hh3, Histone H3, Neurospora crassa [P07041]

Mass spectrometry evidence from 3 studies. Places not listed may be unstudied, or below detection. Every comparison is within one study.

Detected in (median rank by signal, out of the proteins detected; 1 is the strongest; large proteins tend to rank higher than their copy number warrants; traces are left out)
• cultured cells; #830 of 3200 (2 studies, 420 to 1200)
• mycelium; #1700 of 3600 (1 study)
• conidia; #1800 of 3600 (1 study)